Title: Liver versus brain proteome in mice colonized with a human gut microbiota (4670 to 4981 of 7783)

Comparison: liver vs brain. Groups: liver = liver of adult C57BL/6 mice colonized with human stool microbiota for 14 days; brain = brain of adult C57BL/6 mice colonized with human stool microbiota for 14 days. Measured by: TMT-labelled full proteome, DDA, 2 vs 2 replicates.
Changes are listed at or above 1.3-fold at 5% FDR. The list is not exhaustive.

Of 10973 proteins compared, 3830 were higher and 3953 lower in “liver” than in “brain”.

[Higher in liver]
* Dpy19l4 – Probable C-mannosyltransferase DPY19L4	1.8x, 2/2 agree
* Tpcn2 – Two pore channel protein 2	1.8x, 2/2 agree
* Commd2 – COMM domain-containing protein 2	1.8x, 2/2 agree
* Col3a1 – Collagen alpha-1(III) chain	1.8x, 2/2 agree
* Apip – Methylthioribulose-1-phosphate dehydratase	1.8x, 2/2 agree
* Arhgap29 – Rho GTPase-activating protein 29	1.8x, 2/2 agree
* Riok1 – Serine/threonine-protein kinase RIO1	1.8x, 2/2 agree
* Clp1 – Polyribonucleotide 5'-hydroxyl-kinase Clp1	1.8x, 2/2 agree
* Dnaaf10 – Dynein axonemal assembly factor 10	1.8x, 2/2 agree
* Abhd2 – Monoacylglycerol lipase ABHD2	1.8x, 2/2 agree
* Sec16a – Protein transport protein Sec16A	1.8x, 2/2 agree
* B3GNT2 – N-acetyllactosaminide beta-1,3-N-acetylglucosaminyltransferase 2	1.8x, 2/2 agree
* Impdh2 – Inosine-5'-monophosphate dehydrogenase 2	1.8x, 2/2 agree
* Ttc7a – Tetratricopeptide repeat protein 7A	1.8x, 2/2 agree
* Zfp395 – Zinc finger protein 395	1.8x, 2/2 agree
* Itprid2 – Protein ITPRID2	1.8x, 2/2 agree
* C1galt1 – Glycoprotein-N-acetylgalactosamine 3-beta-galactosyltransferase 1	1.8x, 2/2 agree
* Hspg2 – Basement membrane-specific heparan sulfate proteoglycan core protein	1.8x, 2/2 agree
* Ncf2 – Neutrophil cytosol factor 2	1.8x, 2/2 agree
* Rbm48 – RNA-binding protein 48	1.8x, 2/2 agree
* Gabarap – Gamma-aminobutyric acid receptor-associated protein	1.8x, 2/2 agree
* Naaladl2 – N-acetylated alpha-linked acidic dipeptidase-like 2	1.8x, 2/2 agree
* Oma1 – Metalloendopeptidase OMA1, mitochondrial	1.8x, 2/2 agree
* St3gal5 – Lactosylceramide alpha-2,3-sialyltransferase	1.8x, 2/2 agree
* Gnptg – N-acetylglucosamine-1-phosphotransferase subunit gamma	1.8x, 2/2 agree
* Mettl18 – Histidine protein methyltransferase 1 homolog	1.8x, 2/2 agree
* Tspan8 – Tetraspanin-8	1.8x, 2/2 agree
* Eif3f – Eukaryotic translation initiation factor 3 subunit F	1.8x, 2/2 agree
* Pla2g6 – 85/88 kDa calcium-independent phospholipase A2	1.8x, 2/2 agree
* Coa8 – Cytochrome c oxidase assembly factor 8	1.8x, 2/2 agree
* Epb41l5 – Band 4.1-like protein 5	1.8x, 2/2 agree
* Tpst2 – Protein-tyrosine sulfotransferase 2	1.8x, 2/2 agree
* Ppfibp1 – Liprin-beta-1	1.7x, 2/2 agree
* Pnpla7 – Patatin-like phospholipase domain-containing protein 7	1.7x, 2/2 agree
* P2rx4 – P2X purinoceptor 4	1.7x, 2/2 agree
* Trmt10c – tRNA methyltransferase 10 homolog C	1.7x, 2/2 agree
* Akr1e2 – 1,5-anhydro-D-fructose reductase	1.7x, 2/2 agree
* Rpl22l1 – Ribosomal protein eL22-like 1	1.7x, 2/2 agree
* Masp1 – Mannan-binding lectin serine protease 1	1.7x, 2/2 agree
* Timm13 – Mitochondrial import inner membrane translocase subunit Tim13	1.7x, 2/2 agree
* Cope – Coatomer subunit epsilon	1.7x, 2/2 agree
* Gdpd3 – Lysophospholipase D GDPD3	1.7x, 2/2 agree
* Cebpb – CCAAT/enhancer-binding protein beta	1.7x, 2/2 agree
* Pabpc4 – Polyadenylate-binding protein	1.7x, 2/2 agree
* Acot8 – Acyl-coenzyme A thioesterase 8	1.7x, 2/2 agree
* Psmd14 – 26S proteasome non-ATPase regulatory subunit 14	1.7x, 2/2 agree
* Ogfod3 – 2-oxoglutarate and iron-dependent oxygenase domain-containing protein 3	1.7x, 2/2 agree
* Ercc1 – DNA excision repair protein ERCC-1	1.7x, 2/2 agree
* Znf629 – Zinc finger protein 629	1.7x, 2/2 agree
* Cwc27 – Spliceosome-associated protein CWC27 homolog	1.7x, 2/2 agree
* Vwa2 – von Willebrand factor A domain-containing protein 2	1.7x, 2/2 agree
* Psma6 – Proteasome subunit alpha type-6	1.7x, 2/2 agree
* Fuom – Fucose mutarotase	1.7x, 2/2 agree
* Tmpo – Lamina-associated polypeptide 2, isoforms alpha/zeta	1.7x, 2/2 agree
* Yipf1 – Protein YIPF1	1.7x, 2/2 agree
* Spry4 – Protein sprouty homolog 4	1.7x, 2/2 agree
* Utp23 – rRNA-processing protein UTP23 homolog	1.7x, 2/2 agree
* Nherf1 – Na(+)/H(+) exchange regulatory cofactor NHE-RF1	1.7x, 2/2 agree
* Mrps21 – Small ribosomal subunit protein bS21m	1.7x, 2/2 agree
* Mrps34 – Small ribosomal subunit protein mS34	1.7x, 2/2 agree
* Pon2 – Serum paraoxonase/arylesterase 2	1.7x, 2/2 agree
* Rgs18 – Regulator of G-protein signaling 18	1.7x, 2/2 agree
* Neu1 – Sialidase-1	1.7x, 2/2 agree
* Slc12a7 – Solute carrier family 12 member 7	1.7x, 2/2 agree
* Prkaa2 – 5'-AMP-activated protein kinase catalytic subunit alpha-2	1.7x, 2/2 agree
* Brix1 – Ribosome biogenesis protein BRX1 homolog	1.7x, 2/2 agree
* Mrps7 – Small ribosomal subunit protein uS7m	1.7x, 2/2 agree
* Itgb1 – Integrin beta-1	1.7x, 2/2 agree
* Ndst2 – Bifunctional heparan sulfate N-deacetylase/N-sulfotransferase 2	1.7x, 2/2 agree
* Flt4 – Vascular endothelial growth factor receptor 3	1.7x, 2/2 agree
* Ppp1r3c – Protein phosphatase 1 regulatory subunit 3C	1.7x, 2/2 agree
* Galnt4 – Polypeptide N-acetylgalactosaminyltransferase 4	1.7x, 2/2 agree
* Mrpl24 – Large ribosomal subunit protein uL24m	1.7x, 2/2 agree
* Ctdsp1 – Carboxy-terminal domain RNA polymerase II polypeptide A small phosphatase 1	1.7x, 2/2 agree
* Psmd9 – 26S proteasome non-ATPase regulatory subunit 9	1.7x, 2/2 agree
* Hpn – Serine protease hepsin	1.7x, 2/2 agree
* Ldha – L-lactate dehydrogenase A chain	1.7x, 2/2 agree
* Habp2 – Factor VII-activating protease	1.7x, 2/2 agree
* Myo1g – Unconventional myosin-Ig	1.7x, 2/2 agree
* Rrp9 – U3 small nucleolar RNA-interacting protein 2	1.7x, 2/2 agree
* Srxn1 – Sulfiredoxin-1	1.7x, 2/2 agree
* Ttf2 – Transcription termination factor 2	1.7x, 2/2 agree
* Uggt1 – UDP-glucose:glycoprotein glucosyltransferase 1	1.7x, 2/2 agree
* Zfp266 – Zinc finger protein 266	1.7x, 2/2 agree
* Bend7 – BEN domain-containing protein 7	1.7x, 2/2 agree
* Mrpl46 – Large ribosomal subunit protein mL46	1.7x, 2/2 agree
* Pak1ip1 – p21-activated protein kinase-interacting protein 1	1.7x, 2/2 agree
* Clk1 – Dual specificity protein kinase CLK1	1.7x, 2/2 agree
* Nab1 – NGFI-A-binding protein 1	1.7x, 2/2 agree
* Eif3l – Eukaryotic translation initiation factor 3 subunit L	1.7x, 2/2 agree
* Aimp2 – Aminoacyl tRNA synthase complex-interacting multifunctional protein 2	1.7x, 2/2 agree
* Nucb1 – Nucleobindin-1	1.7x, 2/2 agree
* Llgl2 – LLGL scribble cell polarity complex component 2	1.7x, 2/2 agree
* Swsap1 – ATPase SWSAP1	1.7x, 2/2 agree
* Polr1b – DNA-directed RNA polymerase I subunit RPA2	1.7x, 2/2 agree
* Map3k20 – Mitogen-activated protein kinase kinase kinase 20	1.7x, 2/2 agree
* Afg2a – ATPase family gene 2 protein homolog A	1.7x, 2/2 agree
* Tatdn3 – Putative deoxyribonuclease TATDN3	1.7x, 2/2 agree
* Arl1 – ADP-ribosylation factor-like protein 1	1.7x, 2/2 agree
* Tmed3 – Transmembrane emp24 domain-containing protein 3	1.7x, 2/2 agree
* Eef1g – Elongation factor 1-gamma	1.7x, 2/2 agree
* Poglut3 – Protein O-glucosyltransferase 3	1.7x, 2/2 agree
* Galnt14 – Polypeptide N-acetylgalactosaminyltransferase 14	1.7x, 2/2 agree
* Slc25a37 – Mitoferrin-1	1.7x, 2/2 agree
* Psma4 – Proteasome subunit alpha type-4	1.7x, 2/2 agree
* Mrps22 – Small ribosomal subunit protein mS22	1.7x, 2/2 agree
* Gimap1 – GTPase IMAP family member 1	1.7x, 2/2 agree
* Pomp – Proteasome maturation protein	1.7x, 2/2 agree
* Dhrs7 – Dehydrogenase/reductase SDR family member 7	1.7x, 2/2 agree
* Ajuba – LIM domain-containing protein ajuba	1.7x, 2/2 agree
* Aspn – Asporin	1.7x, 2/2 agree
* Piga – Phosphatidylinositol N-acetylglucosaminyltransferase subunit A	1.7x, 2/2 agree
* Exosc2 – Exosome complex component RRP4	1.7x, 2/2 agree
* Anxa11 – Annexin A11	1.7x, 2/2 agree
* Fhod1 – FH1/FH2 domain-containing protein 1	1.7x, 2/2 agree
* Nop58 – Nucleolar protein 58	1.7x, 2/2 agree
* Kmt5c – Histone-lysine N-methyltransferase KMT5C	1.7x, 2/2 agree
* Tarbp2 – RISC-loading complex subunit TARBP2	1.7x, 2/2 agree
* Mtfmt – Methionyl-tRNA formyltransferase, mitochondrial	1.7x, 2/2 agree
* Slc40a1 – Ferroportin	1.7x, 2/2 agree
* Prorp – Mitochondrial ribonuclease P catalytic subunit	1.7x, 2/2 agree
* Nod1 – Nucleotide-binding oligomerization domain-containing protein 1	1.7x, 2/2 agree
* Mrpl21 – Large ribosomal subunit protein bL21m	1.7x, 2/2 agree
* Lrrk1 – Leucine-rich repeat serine/threonine-protein kinase 1	1.7x, 2/2 agree
* Nle1 – Notchless protein homolog 1	1.7x, 2/2 agree
* Eif3h – Eukaryotic translation initiation factor 3 subunit H	1.7x, 2/2 agree
* Psma7 – Proteasome subunit alpha type-7	1.7x, 2/2 agree
* Map3k2 – Mitogen-activated protein kinase kinase kinase 2	1.7x, 2/2 agree
* Naa50 – N-alpha-acetyltransferase 50	1.7x, 2/2 agree
* Ap3b1 – AP-3 complex subunit beta-1	1.7x, 2/2 agree
* Ppp4r1 – Serine/threonine-protein phosphatase 4 regulatory subunit 1	1.7x, 2/2 agree
* Pnkp – Bifunctional polynucleotide phosphatase/kinase	1.7x, 2/2 agree
* Bola3 – BolA-like protein 3	1.7x, 2/2 agree
* Q9CYS6 – Uncharacterized protein C2orf72 homolog	1.7x, 2/2 agree
* Tfb1m – Dimethyladenosine transferase 1, mitochondrial	1.7x, 2/2 agree
* Vcl – Vinculin	1.7x, 2/2 agree
* Cpa3 – Mast cell carboxypeptidase A	1.7x, 2/2 agree
* Ltbp1 – Latent-transforming growth factor beta-binding protein 1	1.7x, 2/2 agree
* Mib1 – E3 ubiquitin-protein ligase MIB1	1.7x, 2/2 agree
* Prss1 – Protease, serine 1 (trypsin 1)	1.7x, 2/2 agree
* Carhsp1 – Calcium-regulated heat stable protein 1	1.7x, 2/2 agree
* Chil3 – Chitinase-like protein 3	1.7x, 2/2 agree
* Slc47a1 – Multidrug and toxin extrusion protein 1	1.7x, 2/2 agree
* Csrp2 – Cysteine and glycine-rich protein 2	1.7x, 2/2 agree
* Mrpl58 – Large ribosomal subunit protein mL62	1.7x, 2/2 agree
* Pmpca – Mitochondrial-processing peptidase subunit alpha	1.7x, 2/2 agree
* Vars1 – Valine--tRNA ligase	1.7x, 2/2 agree
* Cyp4b1 – Cytochrome P450 4B1	1.7x, 2/2 agree
* Arap3 – Arf-GAP with Rho-GAP domain, ANK repeat and PH domain-containing protein 3	1.7x, 2/2 agree
* Wdr72 – WD repeat-containing protein 72	1.7x, 2/2 agree
* Mrps6 – Small ribosomal subunit protein bS6m	1.7x, 2/2 agree
* Nmnat3 – Nicotinamide/nicotinic acid mononucleotide adenylyltransferase 3	1.7x, 2/2 agree
* Apba3 – Amyloid-beta A4 precursor protein-binding family A member 3	1.7x, 2/2 agree
* Mettl21A – Protein N-lysine methyltransferase METTL21A	1.7x, 2/2 agree
* Mrpl53 – Large ribosomal subunit protein mL53	1.7x, 2/2 agree
* Sec62 – Translocation protein SEC62	1.7x, 2/2 agree

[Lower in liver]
* Arl4c – ADP-ribosylation factor-like protein 4C	2x, 2/2 agree
* Luzp1 – Leucine zipper protein 1	2x, 2/2 agree
* Plekhg5 – Pleckstrin homology domain-containing family G member 5	2x, 2/2 agree
* Inpp4b – Type II inositol 3,4-bisphosphate 4-phosphatase	2x, 2/2 agree
* Csnk1d – Casein kinase I isoform delta	2x, 2/2 agree
* P33monox – Putative monooxygenase p33MONOX	2x, 2/2 agree
* Cldnd1 – Claudin domain-containing protein 1	2x, 2/2 agree
* Sipa1l3 – Signal-induced proliferation-associated 1-like protein 3	2x, 2/2 agree
* Pigu – GPI-anchor transamidase component PIGU	2x, 2/2 agree
* Csnk1g2 – Casein kinase I isoform gamma-2	2x, 2/2 agree
* Jph1 – Junctophilin-1	2x, 2/2 agree
* Spats2l – SPATS2-like protein	2x, 2/2 agree
* Ado – 2-aminoethanethiol dioxygenase	2x, 2/2 agree
* Abhd17b – Alpha/beta hydrolase domain-containing protein 17B	2x, 2/2 agree
* Csnk2b – Casein kinase II subunit beta	2x, 2/2 agree
* Ppp1r14c – Protein phosphatase 1 regulatory subunit 14C	2x, 2/2 agree
* Rab36 – Ras-related protein Rab-36	2x, 2/2 agree
* Epha5 – Ephrin type-A receptor 5	2x, 2/2 agree
* Zmat3 – Zinc finger matrin-type protein 3	2x, 2/2 agree
* Gripap1 – GRIP1-associated protein 1	2x, 2/2 agree
* Armc10 – Armadillo repeat-containing protein 10	2x, 2/2 agree
* Oas1a – 2'-5'-oligoadenylate synthase 1A	2x, 2/2 agree
* Slc25a25 – Mitochondrial adenyl nucleotide antiporter SLC25A25	2x, 2/2 agree
* Amz2 – Archaemetzincin-2	2x, 2/2 agree
* Nudt18 – 8-oxo-dGDP phosphatase NUDT18	2x, 2/2 agree
* Clip4 – CAP-Gly domain-containing linker protein 4	2x, 2/2 agree
* Peg3 – Paternally-expressed gene 3 protein	2x, 2/2 agree
* Unc80 – Protein unc-80 homolog	2x, 2/2 agree
* Mapk4 – Mitogen-activated protein kinase 4	2x, 2/2 agree
* Depdc5 – GATOR1 complex protein DEPDC5	2x, 2/2 agree
* Ust – Uronyl 2-sulfotransferase	2x, 2/2 agree
* Adcy6 – Adenylate cyclase type 6	2x, 2/2 agree
* Sdc2 – Syndecan-2	2x, 2/2 agree
* Ildr2 – Immunoglobulin-like domain-containing receptor 2	2x, 2/2 agree
* Slc15a2 – Solute carrier family 15 member 2	2x, 2/2 agree
* Amd2 – S-adenosylmethionine decarboxylase proenzyme 2	2x, 2/2 agree
* Mtmr4 – Phosphatidylinositol-3,5-bisphosphate 3-phosphatase MTMR4	2x, 2/2 agree
* Lrfn4 – Leucine-rich repeat and fibronectin type-III domain-containing protein 4	2x, 2/2 agree
* Dzank1 – Double zinc ribbon and ankyrin repeat-containing protein 1	2x, 2/2 agree
* Slc36a2 – Proton-coupled amino acid transporter 2	2x, 2/2 agree
* Flrt2 – Leucine-rich repeat transmembrane protein FLRT2	2x, 2/2 agree
* Phlpp1 – PH domain leucine-rich repeat-containing protein phosphatase 1	2x, 2/2 agree
* Mtss2 – Protein MTSS 2	2x, 2/2 agree
* Ppp5c – Serine/threonine-protein phosphatase 5	2x, 2/2 agree
* Cbx5 – Chromobox protein homolog 5	2x, 2/2 agree
* Nacc1 – Nucleus accumbens-associated protein 1	2x, 2/2 agree
* Znf516 – Zinc finger protein 516	2x, 2/2 agree
* Hecw1 – E3 ubiquitin-protein ligase HECW1	2x, 2/2 agree
* Crocc – Rootletin	2x, 2/2 agree
* Rassf5 – Ras association domain-containing protein 5	2x, 2/2 agree
* Cfap300 – Cilia- and flagella-associated protein 300	2x, 2/2 agree
* Vat1 – Synaptic vesicle membrane protein VAT-1 homolog	2x, 2/2 agree
* Mrfap1 – MORF4 family-associated protein 1	2x, 2/2 agree
* Jcad – Junctional cadherin 5-associated protein	2x, 2/2 agree
* Cldn5 – Claudin-5	2x, 2/2 agree
* Smap1 – Stromal membrane-associated protein 1	2x, 2/2 agree
* Tiam2 – Rho guanine nucleotide exchange factor TIAM2	2x, 2/2 agree
* Shroom4 – Protein Shroom4	2x, 2/2 agree
* Tmem151a – Transmembrane protein 151A	2x, 2/2 agree
* Alcam – CD166 antigen	2x, 2/2 agree
* Akt1 – RAC-alpha serine/threonine-protein kinase	2x, 2/2 agree
* Igdcc4 – Immunoglobulin superfamily DCC subclass member 4	2x, 2/2 agree
* Dync2i2 – Cytoplasmic dynein 2 intermediate chain 2	2x, 2/2 agree
* Prkcq – Protein kinase C theta type	2x, 2/2 agree
* Ripor2 – Rho family-interacting cell polarization regulator 2	2x, 2/2 agree
* Actn1 – Alpha-actinin-1	2x, 2/2 agree
* Ykt6 – Synaptobrevin homolog YKT6	2x, 2/2 agree
* Rab2a – Ras-related protein Rab-2A	2x, 2/2 agree
* Atg2b – Autophagy-related protein 2 homolog B	2x, 2/2 agree
* Drp2 – Dystrophin-related protein 2	2x, 2/2 agree
* Fam210a – Protein FAM210A	2x, 2/2 agree
* Trappc10 – Trafficking protein particle complex subunit 10	2x, 2/2 agree
* Gga3 – ADP-ribosylation factor-binding protein GGA3	2x, 2/2 agree
* Cdc23 – Cell division cycle protein 23 homolog	2x, 2/2 agree
* Cdc37 – Hsp90 co-chaperone Cdc37	2x, 2/2 agree
* Celsr2 – Cadherin EGF LAG seven-pass G-type receptor 2	2x, 2/2 agree
* Btbd3 – BTB/POZ domain-containing protein 3	2x, 2/2 agree
* Shq1 – Protein SHQ1 homolog	2x, 2/2 agree
* Magee1 – Melanoma-associated antigen E1	2x, 2/2 agree
* Eml6 – Echinoderm microtubule-associated protein-like 6	2x, 2/2 agree
* Eps8 – Epidermal growth factor receptor kinase substrate 8	2x, 2/2 agree
* Cacna1h – Voltage-dependent T-type calcium channel subunit alpha-1H	2x, 2/2 agree
* Qki – KH domain-containing RNA-binding protein QKI	2x, 2/2 agree
* Atp9a – Probable phospholipid-transporting ATPase IIA	2x, 2/2 agree
* Trim37 – E3 ubiquitin-protein ligase TRIM37	2x, 2/2 agree
* Fbxl18 – F-box and leucine-rich repeat protein 18	2x, 2/2 agree
* Slc4a2 – Anion exchange protein 2	2x, 2/2 agree
* Ids – Iduronate 2-sulfatase	2x, 2/2 agree
* Chmp1b2 – Charged multivesicular body protein 1B2	2x, 2/2 agree
* Mycbp2 – E3 ubiquitin-protein ligase MYCBP2	2x, 2/2 agree
* Arhgap1 – Rho GTPase-activating protein 1	2x, 2/2 agree
* Ppfia2 – Liprin-alpha-2	2x, 2/2 agree
* Exoc3 – Exocyst complex component 3	2x, 2/2 agree
* Cep97 – Centrosomal protein of 97 kDa	2x, 2/2 agree
* Pck2 – Phosphoenolpyruvate carboxykinase [GTP], mitochondrial	2x, 2/2 agree
* Aig1 – Androgen-induced gene 1 protein	2x, 2/2 agree
* Gde1 – Glycerophosphodiester phosphodiesterase 1	2x, 2/2 agree
* Hdhd2 – Haloacid dehalogenase-like hydrolase domain-containing protein 2	2x, 2/2 agree
* Aldh18a1 – Delta-1-pyrroline-5-carboxylate synthase	2x, 2/2 agree
* Frs2 – Fibroblast growth factor receptor substrate 2	2x, 2/2 agree
* Itga3 – Integrin alpha-3	2x, 2/2 agree
* Pebp1 – Phosphatidylethanolamine-binding protein 1	2x, 2/2 agree
* Ccdc149 – Coiled-coil domain-containing 149	2x, 2/2 agree
* Ap1s2 – AP-1 complex subunit sigma-2	2x, 2/2 agree
* Cfap298 – Cilia- and flagella-associated protein 298	2x, 2/2 agree
* Dapk3 – Death-associated protein kinase 3	2x, 2/2 agree
* Pcdhgc3 – Protocadherin gamma C3	2x, 2/2 agree
* Nts – Neurotensin/neuromedin N	2x, 2/2 agree
* Nxn – Nucleoredoxin	2x, 2/2 agree
* Synj2 – Synaptojanin-2	2x, 2/2 agree
* Nap1l1 – Nucleosome assembly protein 1-like 1	2x, 2/2 agree
* Dck – Deoxycytidine kinase	2x, 2/2 agree
* Trim23 – E3 ubiquitin-protein ligase TRIM23	2x, 2/2 agree
* Phactr2 – Phosphatase and actin regulator	2x, 2/2 agree
* Trappc3 – Trafficking protein particle complex subunit 3	2x, 2/2 agree
* Slc45a1 – Proton-associated sugar transporter A	1.9x, 2/2 agree
* Elfn1 – Protein ELFN1	1.9x, 2/2 agree
* Hnrnpa0 – Heterogeneous nuclear ribonucleoprotein A0	1.9x, 2/2 agree
* Itgam – Integrin alpha-M	1.9x, 2/2 agree
* Thap12 – 52 kDa repressor of the inhibitor of the protein kinase	1.9x, 2/2 agree
* Pcdh19 – Protocadherin-19	1.9x, 2/2 agree
* Fhl1 – Four and a half LIM domains protein 1	1.9x, 2/2 agree
* Zbtb18 – Zinc finger and BTB domain-containing protein 18	1.9x, 2/2 agree
* Nsd2 – Histone-lysine N-methyltransferase NSD2	1.9x, 2/2 agree
* Nfatc2 – Nuclear factor of activated T-cells, cytoplasmic 2	1.9x, 2/2 agree
* Strbp – Spermatid perinuclear RNA-binding protein	1.9x, 2/2 agree
* Cdh7 – Cadherin-7	1.9x, 2/2 agree
* Tbc1d9 – TBC1 domain family member 9	1.9x, 2/2 agree
* Ldb3 – LIM domain-binding protein 3	1.9x, 2/2 agree
* Plxnd1 – Plexin-D1	1.9x, 2/2 agree
* Lmcd1 – LIM and cysteine-rich domains protein 1	1.9x, 2/2 agree
* Fgfr1op2 – FGFR1 oncogene partner 2 homolog	1.9x, 2/2 agree
* Ppm1d – Protein phosphatase 1D	1.9x, 2/2 agree
* Tsc2 – Tuberin	1.9x, 2/2 agree
* Ube2v2 – Ubiquitin-conjugating enzyme E2 variant 2	1.9x, 2/2 agree
* Cmtm4 – CKLF-like MARVEL transmembrane domain-containing protein 4	1.9x, 2/2 agree
* Ano9 – Anoctamin-9	1.9x, 2/2 agree
* Gpr151 – G-protein coupled receptor 151 protein	1.9x, 2/2 agree
* Zdhhc20 – Palmitoyltransferase ZDHHC20	1.9x, 2/2 agree
* S100a16 – Protein S100-A16	1.9x, 2/2 agree
* Clstn2 – Calsyntenin-2	1.9x, 2/2 agree
* Kcnk2 – Potassium channel subfamily K member 2	1.9x, 2/2 agree
* Atpaf1 – ATP synthase mitochondrial F1 complex assembly factor 1	1.9x, 2/2 agree
* Plekha1 – Pleckstrin homology domain-containing family A member 1	1.9x, 2/2 agree
* Rab24 – Ras-related protein Rab-24	1.9x, 2/2 agree
* Timm22 – Mitochondrial import inner membrane translocase subunit Tim22	1.9x, 2/2 agree
* Tln2 – Talin-2	1.9x, 2/2 agree
* Tctn2 – Tectonic-2	1.9x, 2/2 agree
* Gba2 – Non-lysosomal glucosylceramidase	1.9x, 2/2 agree
* Mks1 – Tectonic-like complex member MKS1	1.9x, 2/2 agree
* Nmnat2 – Nicotinamide/nicotinic acid mononucleotide adenylyltransferase 2	1.9x, 2/2 agree
* Hsdl1 – Inactive hydroxysteroid dehydrogenase-like protein 1	1.9x, 2/2 agree
* Cul7 – Cullin-7	1.9x, 2/2 agree
* Ddx60 – DExD/H box helicase 60	1.9x, 2/2 agree
* Rnf112 – RING finger protein 112	1.9x, 2/2 agree
* Prag1 – Inactive tyrosine-protein kinase PRAG1	1.9x, 2/2 agree